Glycine max Hypersensitive induced reaction protein 4 (HIR4) [C6TN05]

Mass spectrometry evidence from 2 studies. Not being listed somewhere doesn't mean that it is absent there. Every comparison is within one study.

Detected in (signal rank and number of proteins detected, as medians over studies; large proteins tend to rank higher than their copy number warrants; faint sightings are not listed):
* radicle — no. 2000 of 3100 (1 study)
* root — no. 3600 of 5500 (1 study)

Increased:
* flooding (2 days) vs non-flooded, in wild type, in roots including hypocotyl of 4-day-old soybean seedlings, cultivar Enrei: 2.7x (n=3)
* flooding (2 days) vs non-flooded, in mutant line, in roots including hypocotyl of 4-day-old soybean seedlings, flooding-tolerant mutant line: 1.7x (n=3)